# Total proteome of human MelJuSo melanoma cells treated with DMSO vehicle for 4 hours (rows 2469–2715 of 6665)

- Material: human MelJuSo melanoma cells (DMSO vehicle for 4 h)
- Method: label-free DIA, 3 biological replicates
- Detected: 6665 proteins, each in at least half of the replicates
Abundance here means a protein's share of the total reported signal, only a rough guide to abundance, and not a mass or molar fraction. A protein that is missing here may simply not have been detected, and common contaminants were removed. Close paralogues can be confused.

| Rank | Gene | Share (ppm) | Found in |
| --- | --- | --- | --- |
| 2469 | THUMPD1 | 53 | 3/3 |
| 2470 | IRF2BPL | 53 | 3/3 |
| 2471 | TOMM70 | 53 | 3/3 |
| 2472 | NELFCD | 53 | 3/3 |
| 2473 | PARVA | 53 | 3/3 |
| 2474 | CMTM6 | 53 | 3/3 |
| 2475 | MED1 | 53 | 3/3 |
| 2476 | ISOC1 | 53 | 3/3 |
| 2477 | RRP7A | 53 | 3/3 |
| 2478 | SERPINB1 | 53 | 3/3 |
| 2479 | SNX8 | 53 | 3/3 |
| 2480 | TRNT1 | 53 | 3/3 |
| 2481 | TSR2 | 53 | 3/3 |
| 2482 | MAGED2 | 53 | 3/3 |
| 2483 | POLR3C | 53 | 3/3 |
| 2484 | GINS4 | 53 | 3/3 |
| 2485 | BRAT1 | 53 | 3/3 |
| 2486 | PPP4C | 53 | 3/3 |
| 2487 | TRPV2 | 53 | 3/3 |
| 2488 | CRIM1 | 53 | 3/3 |
| 2489 | INTS5 | 53 | 3/3 |
| 2490 | RBMXL1 | 53 | 3/3 |
| 2491 | GSR | 53 | 3/3 |
| 2492 | RTCA | 53 | 3/3 |
| 2493 | SPTLC1 | 52 | 3/3 |
| 2494 | LDB1 | 52 | 3/3 |
| 2495 | DIMT1 | 52 | 3/3 |
| 2496 | CTDP1 | 52 | 3/3 |
| 2497 | ELP2 | 52 | 3/3 |
| 2498 | NLN | 52 | 3/3 |
| 2499 | GCLM | 52 | 3/3 |
| 2500 | HDDC2 | 52 | 3/3 |
| 2501 | TXNIP | 52 | 3/3 |
| 2502 | RSL24D1 | 52 | 3/3 |
| 2503 | STRN | 52 | 3/3 |
| 2504 | TFB2M | 52 | 3/3 |
| 2505 | AATF | 52 | 3/3 |
| 2506 | HPS3 | 52 | 3/3 |
| 2507 | PUS1 | 52 | 3/3 |
| 2508 | SRPRB | 52 | 3/3 |
| 2509 | COPS4 | 52 | 3/3 |
| 2510 | ARL6IP5 | 52 | 3/3 |
| 2511 | EXOC7 | 52 | 3/3 |
| 2512 | AK6 | 52 | 3/3 |
| 2513 | TXLNG | 52 | 3/3 |
| 2514 | OSBPL9 | 52 | 3/3 |
| 2515 | CAB39 | 52 | 3/3 |
| 2516 | TRIM25 | 52 | 3/3 |
| 2517 | PSMG1 | 52 | 3/3 |
| 2518 | DNAJC11 | 52 | 3/3 |
| 2519 | MBD3 | 52 | 3/3 |
| 2520 | OS9 | 52 | 3/3 |
| 2521 | CD2BP2 | 52 | 3/3 |
| 2522 | MPP2/PALS2 | 52 | 3/3 |
| 2523 | CHD1 | 52 | 3/3 |
| 2524 | DIABLO | 52 | 3/3 |
| 2525 | TMCO1 | 52 | 3/3 |
| 2526 | LIMS1 | 52 | 3/3 |
| 2527 | OVCA2 | 52 | 3/3 |
| 2528 | UBE2Q1 | 52 | 3/3 |
| 2529 | YTHDC1 | 52 | 3/3 |
| 2530 | RNF126 | 52 | 3/3 |
| 2531 | SOX10 | 51 | 3/3 |
| 2532 | PROCR | 51 | 3/3 |
| 2533 | MED17 | 51 | 3/3 |
| 2534 | SNX30 | 51 | 3/3 |
| 2535 | MLEC | 51 | 3/3 |
| 2536 | CPNE8 | 51 | 3/3 |
| 2537 | NUP188 | 51 | 3/3 |
| 2538 | PSMB8 | 51 | 3/3 |
| 2539 | CTBP2 | 51 | 3/3 |
| 2540 | TRIM26 | 51 | 3/3 |
| 2541 | ACADVL | 51 | 3/3 |
| 2542 | WDR26 | 51 | 3/3 |
| 2543 | ITM2C | 51 | 3/3 |
| 2544 | CHMP2A | 51 | 3/3 |
| 2545 | PPIL1 | 51 | 3/3 |
| 2546 | SHCBP1 | 51 | 3/3 |
| 2547 | BABAM2 | 51 | 3/3 |
| 2548 | DHX16 | 51 | 3/3 |
| 2549 | FBXO7 | 51 | 3/3 |
| 2550 | LSM14B | 51 | 3/3 |
| 2551 | ZNF428 | 51 | 3/3 |
| 2552 | CAV1 | 51 | 3/3 |
| 2553 | STXBP3 | 51 | 3/3 |
| 2554 | H3C1/H3-4/H3C15 | 51 | 3/3 |
| 2555 | TP53BP1 | 51 | 3/3 |
| 2556 | EPN1 | 51 | 3/3 |
| 2557 | LRRFIP2 | 51 | 3/3 |
| 2558 | PSMG3 | 51 | 3/3 |
| 2559 | SNX4 | 51 | 3/3 |
| 2560 | PIGS | 51 | 3/3 |
| 2561 | EPS8 | 51 | 3/3 |
| 2562 | ZCCHC8 | 51 | 3/3 |
| 2563 | SMARCA4 | 51 | 3/3 |
| 2564 | SUN1 | 51 | 3/3 |
| 2565 | MRPL3 | 51 | 3/3 |
| 2566 | DBI | 50 | 3/3 |
| 2567 | TTI2 | 50 | 3/3 |
| 2568 | TBCD | 50 | 3/3 |
| 2569 | USP48 | 50 | 3/3 |
| 2570 | PPCS | 50 | 3/3 |
| 2571 | IQCJ-SCHIP1/SCHIP1 | 50 | 2/3 |
| 2572 | SLX9 | 50 | 3/3 |
| 2573 | SENP3 | 50 | 3/3 |
| 2574 | DAGLB | 50 | 3/3 |
| 2575 | RANBP3 | 50 | 3/3 |
| 2576 | NDEL1/NDE1 | 50 | 3/3 |
| 2577 | RAB21 | 50 | 3/3 |
| 2578 | MIEN1 | 50 | 3/3 |
| 2579 | ASF1B | 50 | 3/3 |
| 2580 | GSS | 50 | 3/3 |
| 2581 | EED | 50 | 3/3 |
| 2582 | CDCA7L | 50 | 3/3 |
| 2583 | RAP1GDS1 | 50 | 3/3 |
| 2584 | SCRIB | 50 | 3/3 |
| 2585 | POP1 | 50 | 3/3 |
| 2586 | PATL1 | 50 | 3/3 |
| 2587 | INTS10 | 50 | 3/3 |
| 2588 | BDH1 | 50 | 3/3 |
| 2589 | NEDD4L | 50 | 3/3 |
| 2590 | KIF23 | 50 | 3/3 |
| 2591 | ARHGEF11 | 50 | 3/3 |
| 2592 | TMSB4X | 50 | 3/3 |
| 2593 | STK3 | 50 | 3/3 |
| 2594 | DPM1 | 50 | 3/3 |
| 2595 | OR1M1 | 50 | 3/3 |
| 2596 | COPS7B | 50 | 3/3 |
| 2597 | LYN | 50 | 3/3 |
| 2598 | CDC42EP2 | 50 | 3/3 |
| 2599 | LRWD1 | 50 | 3/3 |
| 2600 | C9orf78 | 49 | 3/3 |
| 2601 | GTSE1 | 49 | 3/3 |
| 2602 | PITHD1 | 49 | 3/3 |
| 2603 | ZC3H7A | 49 | 3/3 |
| 2604 | AKT1S1 | 49 | 3/3 |
| 2605 | RNF2 | 49 | 3/3 |
| 2606 | RABL6 | 49 | 3/3 |
| 2607 | AAAS | 49 | 3/3 |
| 2608 | SCAF4 | 49 | 3/3 |
| 2609 | DCTN5 | 49 | 3/3 |
| 2610 | ACAD9 | 49 | 3/3 |
| 2611 | GOLGB1 | 49 | 3/3 |
| 2612 | NDUFA2 | 49 | 3/3 |
| 2613 | RPAP3 | 49 | 3/3 |
| 2614 | MRPS18A | 49 | 3/3 |
| 2615 | DCUN1D5 | 49 | 3/3 |
| 2616 | CAP2 | 49 | 3/3 |
| 2617 | NEDD4 | 49 | 3/3 |
| 2618 | TSC22D1 | 49 | 3/3 |
| 2619 | MALSU1 | 49 | 3/3 |
| 2620 | LARP1B/LARP1 | 49 | 3/3 |
| 2621 | FMN1 | 49 | 3/3 |
| 2622 | SPC24 | 49 | 3/3 |
| 2623 | JUP/CTNNB1 | 49 | 3/3 |
| 2624 | USP15 | 49 | 3/3 |
| 2625 | CRKL | 48 | 3/3 |
| 2626 | POLR3F | 48 | 3/3 |
| 2627 | SLC35A4 | 48 | 3/3 |
| 2628 | NUP58 | 48 | 3/3 |
| 2629 | ZC3H4 | 48 | 3/3 |
| 2630 | TELO2 | 48 | 3/3 |
| 2631 | GID8 | 48 | 3/3 |
| 2632 | DDA1 | 48 | 3/3 |
| 2633 | PPFIA1 | 48 | 3/3 |
| 2634 | PLCB1 | 48 | 3/3 |
| 2635 | CCDC124 | 48 | 3/3 |
| 2636 | STAM | 48 | 3/3 |
| 2637 | FANCI | 48 | 3/3 |
| 2638 | CWC22 | 48 | 3/3 |
| 2639 | SLC25A22 | 48 | 3/3 |
| 2640 | PALM2AKAP2 | 48 | 3/3 |
| 2641 | MTA3 | 48 | 3/3 |
| 2642 | GNA12/GNA13 | 48 | 3/3 |
| 2643 | CASP3 | 48 | 3/3 |
| 2644 | NEIL3 | 48 | 3/3 |
| 2645 | PCID2 | 48 | 3/3 |
| 2646 | RBM12B | 48 | 3/3 |
| 2647 | DNAJC19 | 48 | 3/3 |
| 2648 | ERBIN | 48 | 3/3 |
| 2649 | MRPL37 | 48 | 3/3 |
| 2650 | AMPH | 48 | 3/3 |
| 2651 | RIDA | 48 | 3/3 |
| 2652 | DDAH2 | 48 | 3/3 |
| 2653 | SPOUT1 | 48 | 3/3 |
| 2654 | TMEM192 | 48 | 3/3 |
| 2655 | HGH1 | 48 | 3/3 |
| 2656 | PTBP2 | 48 | 3/3 |
| 2657 | PPP2R5E | 48 | 3/3 |
| 2658 | SERINC3 | 48 | 3/3 |
| 2659 | WDR46 | 48 | 3/3 |
| 2660 | MZT2B | 48 | 3/3 |
| 2661 | RTF2 | 48 | 3/3 |
| 2662 | COA3 | 48 | 3/3 |
| 2663 | MRPS21 | 48 | 3/3 |
| 2664 | KTN1 | 48 | 3/3 |
| 2665 | DNAJB12 | 48 | 3/3 |
| 2666 | TBCK | 48 | 3/3 |
| 2667 | LAMTOR5 | 48 | 3/3 |
| 2668 | CALD1 | 47 | 3/3 |
| 2669 | UBASH3B | 47 | 3/3 |
| 2670 | DOHH | 47 | 3/3 |
| 2671 | NUSAP1 | 47 | 3/3 |
| 2672 | ADD3 | 47 | 3/3 |
| 2673 | POLE4 | 47 | 3/3 |
| 2674 | ABCB7 | 47 | 3/3 |
| 2675 | ABCB6 | 47 | 3/3 |
| 2676 | SLC20A1 | 47 | 3/3 |
| 2677 | NDUFA7 | 47 | 3/3 |
| 2678 | ENSA | 47 | 3/3 |
| 2679 | ZW10 | 47 | 3/3 |
| 2680 | RPL36AL | 47 | 3/3 |
| 2681 | MCM3AP | 47 | 3/3 |
| 2682 | ACOT2/ACOT1 | 47 | 3/3 |
| 2683 | NDUFAF4 | 47 | 3/3 |
| 2684 | ABHD14B | 47 | 3/3 |
| 2685 | LDAH | 47 | 3/3 |
| 2686 | NAA25 | 47 | 3/3 |
| 2687 | SMARCB1 | 47 | 3/3 |
| 2688 | GSDME | 47 | 3/3 |
| 2689 | ROCK2 | 47 | 3/3 |
| 2690 | CCNA2 | 47 | 3/3 |
| 2691 | CDK5 | 47 | 3/3 |
| 2692 | PLS1 | 47 | 3/3 |
| 2693 | ITGA4 | 47 | 3/3 |
| 2694 | GAK | 47 | 3/3 |
| 2695 | HELZ | 47 | 3/3 |
| 2696 | GNL1 | 46 | 3/3 |
| 2697 | MZT1 | 46 | 3/3 |
| 2698 | MRPL55 | 46 | 3/3 |
| 2699 | VWA8 | 46 | 3/3 |
| 2700 | HNRNPLL | 46 | 3/3 |
| 2701 | RFC1 | 46 | 3/3 |
| 2702 | RING1 | 46 | 3/3 |
| 2703 | ARF5 | 46 | 3/3 |
| 2704 | MLLT1 | 46 | 3/3 |
| 2705 | CENPC | 46 | 3/3 |
| 2706 | TTI1 | 46 | 3/3 |
| 2707 | QTRT1 | 46 | 3/3 |
| 2708 | ELP3 | 46 | 3/3 |
| 2709 | PRMT3 | 46 | 3/3 |
| 2710 | NUDT1 | 46 | 3/3 |
| 2711 | SEC63 | 46 | 3/3 |
| 2712 | FAM114A1 | 46 | 3/3 |
| 2713 | USP47 | 46 | 3/3 |
| 2714 | PHC2 | 46 | 3/3 |
| 2715 | RABGGTA | 46 | 3/3 |